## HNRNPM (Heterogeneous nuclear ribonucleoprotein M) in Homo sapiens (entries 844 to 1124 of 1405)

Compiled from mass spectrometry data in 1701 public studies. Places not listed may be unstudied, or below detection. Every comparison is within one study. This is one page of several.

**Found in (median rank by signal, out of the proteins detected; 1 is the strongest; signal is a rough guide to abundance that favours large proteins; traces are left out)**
vertebral bone marrow [no. 320 of 760 (1 study)]
bone marrow stromal cells [no. 620 of 2800 (2 studies, 160 to 1100)]
cerebral cortex [no. 790 of 4600 (6 studies, 200 to 1900)]
lung fibroblasts on scaffold [no. 230 of 390 (1 study)]
appendix [no. 530 of 2000 (1 study)]
endometrial organoids [no. 380 of 1100 (1 study)]
ocular surface [no. 480 of 1600 (1 study)]
HFF cells infected with parasites (Toxoplasma gondii with Homo sapiens) [no. 760 of 4000 (1 study)]
white matter [no. 540 of 2000 (6 studies, 380 to 820)]
vestibular schwannoma [no. 280 of 530 (1 study)]
right atrial appendage [no. 770 of 3900 (1 study)]
occipital cortex [no. 760 of 3800 (1 study)]
HFE145 cells [no. 610 of 2400 (1 study)]
muscle-tendon tissue [no. 690 of 3000 (1 study)]
dental pulp [no. 380 of 870 (1 study)]
adrenal medulla [no. 640 of 2400 (1 study)]
upper respiratory tract swabs (Homo sapiens with Severe acute respiratory syndrome coronavirus 2) [no. 460 of 1200 (1 study)]
interventricular septum [no. 980 of 5400 (1 study)]
mural thrombus [no. 560 of 1700 (1 study)]
gastric tumor tissue [no. 520 of 1500 (1 study)]
olfactory bulb [no. 780 of 3000 (2 studies, 460 to 1100)]
subcutaneous adipose tissue [no. 790 of 3100 (4 studies, 650 to 1000)]
NUGC-4 cells [no. 720 of 2300 (1 study)]
spinal cord [no. 430 of 820 (1 study)]
sperm [no. 1000 of 4500 (6 studies, 250 to 3200)]
neutrophils [no. 810 of 2900 (5 studies, 150 to 1600)]
3D intestinal model (Homo sapiens with Entamoeba histolytica) [no. 530 of 1200 (1 study)]
myocardium [no. 800 of 2800 (1 study)]
subplate [no. 440 of 830 (1 study)]
3D intestinal model [no. 500 of 1100 (1 study)]
anus [no. 780 of 2600 (1 study)]
tumor interstitial fluid [no. 740 of 2200 (1 study)]
articular cartilage [no. 390 of 630 (3 studies, 190 to 540)]
amnion [no. 750 of 2100 (1 study)]
hepatic progenitor cells [no. 950 of 3400 (1 study)]
thrombus [no. 790 of 2300 (1 study)]
nasal secretions [no. 620 of 1400 (1 study)]
arterial media [no. 430 of 670 (1 study)]
HepaRG cells [no. 800 of 2200 (3 studies, 96 to 1100)]
skeletal muscle [no. 790 of 2100 (16 studies, middle half 730 to 980)]
urine [no. 850 of 2500 (2 studies, 530 to 1200)]
dorsolateral prefrontal cortex [no. 920 of 2800 (1 study)]
left atrial appendage [no. 810 of 2200 (1 study)]
dermal interstitial fluid [no. 520 of 900 (1 study)]
epiretinal membrane [no. 590 of 1200 (1 study)]
K029A cells [no. 1400 of 6600 (1 study)]
pancreatic tumor stroma [no. 770 of 1900 (1 study)]
medulla oblongata [no. 950 of 2900 (1 study)]
outer annulus fibrosus [no. 700 of 1500 (1 study)]
inner annulus fibrosus [no. 570 of 970 (1 study)]
cultured adipocytes [no. 1500 of 6000 (1 study)]
visceral adipose tissue [no. 900 of 2300 (3 studies, 620 to 910)]
HMEC-1 cells [no. 1100 of 3300 (1 study)]
uterosacral ligament [no. 570 of 870 (1 study)]
gastric tumor stroma [no. 760 of 1500 (1 study)]
tear fluid and conjunctival cells [no. 650 of 1100 (1 study)]
carotid artery [no. 930 of 2200 (1 study)]
meninges [no. 1000 of 2800 (2 studies, 700 to 1400)]
intervertebral disc (Homo sapiens with Mycobacterium tuberculosis) [no. 750 of 1400 (1 study)]
brainstem [no. 1300 of 4000 (1 study)]
tear fluid [no. 1100 of 2700 (4 studies, 770 to 1300)]
lens [no. 660 of 980 (1 study)]
amygdala [no. 920 of 1700 (1 study)]
drain fluid [no. 860 of 1500 (1 study)]
surgical drain fluid [no. 1000 of 1700 (1 study)]
intervertebral disc [no. 960 of 1400 (1 study)]
LM2 cells [no. 2400 of 7400 (1 study)]
hepatocyte-like cells [no. 1800 of 3300 (1 study)]
soleus muscle [no. 2300 of 4700 (2 studies, 820 to 3700)]
blood [no. 2100 of 3400 (1 study)]
2-cell embryo [no. 2900 of 6100 (1 study)]
germinal vesicle oocytes [no. 2900 of 6000 (1 study)]

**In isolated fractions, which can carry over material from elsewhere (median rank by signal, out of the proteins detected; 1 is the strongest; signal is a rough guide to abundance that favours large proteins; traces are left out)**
HEK293 cells, chromatin [no. 2 of 4500 (1 study)]
HEK293T cells, polyG inclusions [no. 1 of 520 (1 study)]
rhabdomyosarcoma cells, membranes [no. 6 of 4500 (1 study)]
H1299 cells, nuclear inclusions [no. 7 of 3300 (1 study)]
Huh7 cells, nucleus [no. 9 of 4200 (1 study)]
fibroblasts, nucleus (Homo sapiens with Murine respirovirus) [no. 14 of 6600 (1 study)]
fibroblasts, nucleus [no. 14 of 6600 (1 study)]
KU812 cells, RNA-binding proteome [no. 7 of 1400 (1 study)]
kidney organoids, extracellular matrix [no. 13 of 3500 (1 study)]
KBM-7 cells, chromatin [no. 16 of 3200 (1 study)]
K562 cells, NP-40-soluble fraction [no. 21 of 5400 (1 study)]
HAP1 cells, nucleus [no. 15 of 2400 (1 study)]
IMR-90 cells, insoluble fraction [no. 26 of 7300 (1 study)]
HEK293F cells, nucleus [no. 24 of 5100 (1 study)]
coronary artery endothelial cells, nucleus [no. 12 of 1200 (1 study)]
PNT2 cells, membranes [no. 21 of 3000 (1 study)]
fetal cortex cerebroids, soluble ECM fraction [no. 22 of 2800 (1 study)]
foreskin fibroblasts, nucleus [no. 32 of 4500 (1 study)]
naive pluripotent stem cells, chromatin [no. 37 of 5600 (1 study)]
KE-37 cells, centrosomes [no. 32 of 3000 (1 study)]
HEK293 cells, Sarkosyl-soluble fraction [no. 35 of 3300 (1 study)]
U2OS cells, chromatin [no. 39 of 3600 (2 studies, 23 to 55)]
MOLM-13 cells, mitochondria [no. 31 of 2100 (1 study)]
HEK293 cells, nucleoplasm [no. 44 of 3700 (2 studies, 15 to 73)]
iPSC-derived cortical neurons, insoluble fraction [no. 44 of 3200 (1 study)]
RPE1 cells, chromatin [no. 53 of 4600 (1 study)]
HCT116 cells, nucleus [no. 45 of 3100 (4 studies, 28 to 110)]
MDA-MB-231 cells, nucleus [no. 56 of 4600 (1 study)]
SU-DHL-5 cells, chromatin [no. 48 of 3400 (1 study)]
U2OS cells, nucleus [no. 40 of 2300 (2 studies, 40 to 41)]
SK-BR-3 cells, membranes [no. 43 of 2500 (1 study)]
HEK293 cells, polysome fractions 11-20 [no. 43 of 2300 (1 study)]
U2OS cells, microtubule-enriched residue [no. 49 of 2800 (1 study)]
RPE1 cells, DNA-protein cross-links [no. 45 of 2200 (1 study)]
REH cells, nucleus [no. 36 of 1400 (1 study)]
keratinocytes, integrin adhesion complexes [no. 39 of 1500 (1 study)]
lung fibroblasts, extracellular matrix [no. 30 of 850 (1 study)]
Jurkat cells, nucleus [no. 45 of 1900 (1 study)]
Caco-2 cells, membranes [no. 56 of 2600 (1 study)]
pancreatic cancer cell lines, nucleus [no. 58 of 2800 (1 study)]
myoblasts, membranes [no. 61 of 3000 (1 study)]
cerebral cortex, microvessels [no. 88 of 6100 (1 study)]
HD-MB03 cells, nucleus [no. 53 of 2200 (1 study)]
HEK293T cells, lysosomes [no. 60 of 2700 (1 study)]
HL-60 cells, nucleus [no. 50 of 1600 (2 studies, 37 to 64)]
A549 cells, nucleus [no. 50 of 1500 (1 study)]
U2OS cells, SDS-insoluble fraction [no. 42 of 1000 (1 study)]
HCT116 cells, cytoplasm [no. 76 of 3200 (1 study)]
breast cancer bone metastatic cells, Dact1 condensates [no. 44 of 1100 (1 study)]
HEK293 cells, polysome fractions 9-10 [no. 72 of 2900 (1 study)]
KG-1a cells, SMA-resistant membranes [no. 72 of 2700 (1 study)]
kidney tubulointerstitium, extracellular matrix-enriched fraction [no. 55 of 1500 (1 study)]
BEAS-2B cells, nucleus [no. 85 of 3600 (1 study)]
KM12L4a cells, culture medium [no. 76 of 2700 (1 study)]
engineered vascular tissue, ECM-enriched extract (guanidine) [no. 140 of 7800 (1 study)]
MIA PaCa-2 cells, membranes [no. 78 of 2300 (1 study)]
melanoma cells, 80S monosomes [no. 26 of 250 (1 study)]
HEK293T cells, FUS droplets [no. 82 of 2400 (1 study)]
breast, extracellular matrix [no. 39 of 540 (1 study)]
BV-173 cells, cell surface [no. 85 of 2500 (1 study)]
HCT116 cells, membranes [no. 94 of 3100 (2 studies, 71 to 120)]
HEK293T cells, microsomes [no. 140 of 6400 (1 study)]
RS4;11 cells, cell surface [no. 91 of 2600 (1 study)]
BLaER1 cells, chromatin [no. 120 of 4800 (1 study)]
PLB-985 cells, extracellular vesicles [no. 70 of 1500 (1 study)]
kidney organoids, cellular fraction [no. 120 of 4100 (1 study)]
NCCIT cells, membranes [no. 110 of 3400 (1 study)]
iPSC-derived cardiac fibroblast matrix, decellularized extracellular matrix [no. 140 of 5700 (1 study)]
liver, RIPA-insoluble fraction [no. 74 of 1600 (1 study)]
cerebral cortex, sarkosyl-insoluble fraction [no. 82 of 1800 (1 study)]
MCF7 cells, nucleus [no. 61 of 980 (1 study)]
NGP cells, plasma membrane [no. 140 of 5500 (1 study)]
melanoma cells, 60S ribosomal subunits [no. 28 of 200 (1 study)]
MEG-01 cells, secretome [no. 99 of 2300 (1 study)]
PLB-985 cells, extracellular vesicles (Homo sapiens with Aspergillus fumigatus) [no. 80 of 1500 (1 study)]
angular gyrus, sarkosyl-insoluble fraction [no. 180 of 7500 (1 study)]
melanoma cells, 40S ribosomal subunits [no. 45 of 460 (1 study)]
virions (Zaire ebolavirus with Homo sapiens) [no. 120 of 3300 (1 study)]
placenta, extracellular matrix [no. 71 of 1100 (1 study)]
glioblastoma cells, mitochondria-associated membranes [no. 190 of 7500 (1 study)]
monocyte-derived macrophages, cell surface [no. 65 of 890 (1 study)]
SiHa cells, cytoplasm [no. 110 of 2200 (1 study)]
HEK293F cells, sucrose cushion pellet [no. 110 of 2000 (1 study)]
MRC-5 cells, membranes [no. 130 of 2800 (1 study)]
liver, low-speed pellet [no. 150 of 3600 (1 study)]
HCT116 cells, mitochondria [no. 130 of 2700 (1 study)]
H69AR cells, membranes [no. 76 of 830 (1 study)]
AMO-1 cells, cell surface [no. 140 of 2600 (3 studies, 120 to 140)]
SH-SY5Y cells, extracellular neuromelanin-like granules [no. 120 of 1900 (1 study)]
THP-1 macrophages, culture medium [no. 57 of 430 (1 study)]
EBV B lymphoblastoid cells, cell surface [no. 140 of 2700 (1 study)]
LAPC-4 cells, extracellular vesicles [no. 210 of 5600 (1 study)]
L363 cells, cell surface [no. 150 of 3000 (1 study)]
fetal cortex cerebroids, cellular CHAPS-soluble fraction [no. 150 of 2700 (1 study)]
BEL-1 cells, cell surface [no. 140 of 2300 (1 study)]
Huh7 cells, cytoplasm [no. 220 of 5700 (1 study)]
ARH-77 cells, cell surface [no. 140 of 2500 (1 study)]
HEK293 cells, soluble fraction [no. 190 of 4300 (1 study)]
fibroblasts, organelles [no. 250 of 6700 (1 study)]
iPSC-derived motor neurons, synaptosomes [no. 170 of 3300 (1 study)]
engineered vascular tissue, soluble extract [no. 270 of 8100 (1 study)]
fetal cortex cerebroids, insoluble extracellular matrix fraction [no. 150 of 2500 (1 study)]
Huh7 cells, polysomes (Homo sapiens with Poliovirus) [no. 96 of 990 (1 study)]
glomerulus, extracellular matrix-enriched fraction [no. 100 of 1100 (1 study)]
circulating angiogenic cells, culture medium [no. 100 of 1100 (1 study)]
Jurkat cells, SMA-resistant membranes [no. 120 of 1500 (1 study)]
MM.1S cells, cell surface [no. 170 of 2900 (1 study)]
Huh7 cells, polysomes [no. 99 of 990 (1 study)]
PC-3 cells, membranes [no. 220 of 4600 (1 study)]
CD4+ T cells, cell surface [no. 66 of 420 (1 study)]
KOPN-8 cells, cell surface [no. 150 of 2100 (1 study)]
prostate cancer cells, culture medium [no. 200 of 3600 (2 studies, 180 to 220)]
ovary, extracellular matrix-enriched fraction [no. 50 of 220 (1 study)]
Huh7 cells, polysomes (Homo sapiens with Zika virus) [no. 100 of 960 (1 study)]
frontal cortex, extracellular matrix [no. 100 of 900 (1 study)]
REH cells, cell surface [no. 160 of 2300 (1 study)]
NCI-H358 tumoroids, extracellular matrix extract [no. 170 of 2500 (1 study)]
SUP-B15 cells, cell surface [no. 170 of 2300 (1 study)]
skin, soluble ECM extract [no. 93 of 700 (1 study)]
primary NK cells, extracellular vesicles [no. 150 of 1700 (1 study)]
frontal cortex, sarkosyl-insoluble fraction [no. 130 of 1400 (2 studies, 110 to 160)]
pancreatic cancer cell lines, culture medium [no. 230 of 4100 (1 study)]
fibroblasts, ribosomes [no. 72 of 400 (1 study)]
Huh7 cells, polysomes (Homo sapiens with Dengue virus) [no. 110 of 880 (1 study)]
HEK293F cells, cytosol [no. 210 of 2900 (1 study)]
brain microvessels, microvessels [no. 160 of 1600 (1 study)]
SEM cells, cell surface [no. 190 of 2400 (1 study)]
K562 cells, lysosomal insoluble fraction [no. 240 of 3600 (1 study)]
HEK293 cells, exported nanoparticle-condensate complexes [no. 200 of 2500 (1 study)]
TOM-1 cells, cell surface [no. 200 of 2300 (1 study)]
retina, RIPA buffer extract [no. 280 of 4600 (1 study)]
HBEC34-KT cells, culture medium [no. 300 of 5000 (1 study)]
dermal fibroblasts, extracellular matrix [no. 160 of 1400 (1 study)]
trophectoderm stem cells, cell surface [no. 140 of 1000 (1 study)]
mammary epithelial cells, ribosomes [no. 140 of 880 (1 study)]
HEK293 cells, cytosol [no. 220 of 2200 (2 studies, 71 to 370)]
C-33 A cells, cytoplasm [no. 230 of 2300 (1 study)]
T24 cells, extracellular matrix [no. 140 of 880 (1 study)]
HL-60 cells, SMA-resistant membranes [no. 180 of 1400 (1 study)]
P493-6 cells, membranes [no. 260 of 2700 (1 study)]
SW1353 cells, ribosomes [no. 95 of 360 (1 study)]
trophectoderm stem cells, nanovesicles [no. 230 of 2100 (1 study)]
RPE-1 cells, cell-derived extracellular matrix [no. 180 of 1200 (1 study)]
lung cancer cell lines, culture medium [no. 330 of 4100 (1 study)]
16HBE14o- cells, microvesicles [no. 320 of 3800 (1 study)]
colorectal cancer cell lines, culture medium [no. 330 of 4100 (1 study)]
brain microvascular endothelial cells, extracellular vesicles [no. 240 of 2200 (2 studies, 180 to 310)]
bronchial epithelial cells, mucus [no. 330 of 4000 (1 study)]
MIHA cells, extracellular vesicles [no. 220 of 1800 (1 study)]
fibroblasts, organelles (Homo sapiens with Murine respirovirus) [no. 430 of 6700 (1 study)]
hippocampus, lysis buffer extract [no. 350 of 4300 (1 study)]
stomach, ultrafiltrate fraction (<10 kDa) [no. 110 of 410 (1 study)]
pancreatic cancer stem cells, culture medium [no. 200 of 1400 (1 study)]
K562 cells, lysosomes [no. 330 of 3700 (1 study)]
NCI-H358 cells in decellularized lung scaffold, extracellular matrix extract (Homo sapiens with Rattus norvegicus) [no. 290 of 3000 (1 study)]
cerebral cortex, insoluble fraction [no. 190 of 1200 (1 study)]
cancer-associated fibroblasts, culture medium [no. 360 of 4100 (1 study)]
fibroblasts, mitochondria [no. 270 of 2300 (1 study)]
UM-UC-3 cells, extracellular matrix [no. 140 of 650 (1 study)]
RPMI 8226 cells, cell surface [no. 300 of 2900 (2 studies, 280 to 330)]
brain, sarkosyl-insoluble fraction [no. 280 of 2500 (1 study)]
retina, lysis buffer extract [no. 380 of 4400 (1 study)]
T128 cells, cell surface [no. 310 of 2800 (1 study)]
MDA-MB-231 cells, culture medium [no. 330 of 3000 (1 study)]
HEK293F cells, microsomes [no. 360 of 3500 (1 study)]
Caco-2 cells, extracellular vesicles [no. 250 of 1700 (1 study)]
aorta, heparin cation exchange peak [no. 270 of 1900 (1 study)]
pancreatic cancer cells, culture medium [no. 230 of 1300 (1 study)]
HEK293 cells, mitochondria [no. 360 of 3100 (6 studies, 210 to 720)]
stomach, ultrafiltrate below 10 kDa [no. 260 of 1700 (1 study)]
MCF-7 cells, extracellular vesicles [no. 300 of 2100 (1 study)]
Jurkat cells, extracellular vesicles [no. 420 of 4100 (2 studies, 110 to 720)]
H1299 cells, extracellular vesicles [no. 170 of 640 (1 study)]
HUVEC, extracellular matrix deposit [no. 270 of 1700 (1 study)]
HEK293T cells, extracellular vesicles [no. 320 of 2300 (4 studies, 280 to 670)]
brain microvascular endothelial cells, culture medium [no. 270 of 1700 (1 study)]
HaCaT cells, culture medium [no. 240 of 1300 (1 study)]
COLO 205 cells, extracellular vesicles [no. 320 of 2100 (1 study)]
BxPC-3 cells, culture medium [no. 360 of 2600 (1 study)]
hippocampus, RIPA buffer extract [no. 490 of 4200 (1 study)]
nasal epithelial cells, mucus [no. 490 of 4000 (1 study)]
IMR-90 cells, lysosomes [no. 280 of 1300 (1 study)]
MIA PaCa-2 cells, cell surface [no. 290 of 1300 (1 study)]
appendix, lysosome-enriched fraction [no. 360 of 2100 (1 study)]
HEK293T cells, culture medium [no. 310 of 1600 (1 study)]
MCF10A cells, extracellular vesicles [no. 360 of 2100 (1 study)]
lung adenocarcinoma cell lines, membranes [no. 370 of 2200 (1 study)]
HIPEC cells, extracellular vesicles (Homo sapiens with Human betaherpesvirus 5) [no. 380 of 2300 (1 study)]
SH-SY5Y cells, cell surface [no. 390 of 2300 (1 study)]
iPSC-derived astrocytes, extracellular vesicles (Homo sapiens with JC polyomavirus) [no. 490 of 3600 (1 study)]
MOLM-14 cells, extracellular vesicles [no. 430 of 2800 (1 study)]
metastatic melanoma tissue, extracellular vesicles [no. 630 of 6000 (1 study)]
HEK293T cells, gel filtration complex fractions [no. 320 of 1500 (1 study)]
plasma cells, cell surface [no. 490 of 3500 (1 study)]
NB-EBC1 cells, plasma membrane [no. 580 of 5000 (1 study)]
OMM2.5 cells, extracellular vesicles [no. 330 of 1600 (1 study)]
aorta, whole extract [no. 370 of 2000 (1 study)]
angular gyrus, Sarkosyl-soluble fraction [no. 540 of 4000 (1 study)]
spinal microtissues, culture medium [no. 250 of 830 (1 study)]
liver, microsomes [no. 530 of 3800 (1 study)]
retina, extracellular vesicles [no. 310 of 1300 (1 study)]
HAP1 cells, mitochondria [no. 450 of 2700 (1 study)]
BJ fibroblasts, protein aggregates [no. 340 of 1500 (1 study)]
Ewing sarcoma xenograft tumors, plasma membrane (Homo sapiens with Mus musculus) [no. 380 of 1800 (1 study)]
blood plasma, extracellular vesicles [no. 270 of 930 (1 study)]
16HBE14o- cells, extracellular vesicles [no. 310 of 1200 (1 study)]
retinal pigment epithelium, mitochondria-enriched fraction [no. 590 of 4100 (1 study)]
IMR-90 cells, soluble fraction [no. 790 of 7100 (1 study)]
HEK293 cells, culture medium [no. 480 of 2500 (1 study)]